Dmel\CG7408 – Uncharacterized protein, isoform B in Drosophila melanogaster [Q9VVM1]

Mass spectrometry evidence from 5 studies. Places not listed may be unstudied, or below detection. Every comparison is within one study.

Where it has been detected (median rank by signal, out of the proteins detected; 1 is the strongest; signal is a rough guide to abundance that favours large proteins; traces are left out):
midgut: rank 1000 of 2400 (1 study)
prepupa: rank 4400 of 6900 (1 study)

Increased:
POLγ exonuclease-deficient mtDNA mutator vs tamas wild-type control [fat body of third instar Drosophila melanogaster larvae]: 3.3-fold (n=4)
salm knockdown vs wild type [indirect flight muscles of adult Drosophila melanogaster]: 1.9-fold (n=2)

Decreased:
P. entomophila infection (16 h) vs uninfected [dissected guts of adult male Drosophila melanogaster]: 1.6-fold (n=5)
P. entomophila infection (16 h) vs uninfected [dissected guts of adult female Drosophila melanogaster]: 3.4-fold (n=5)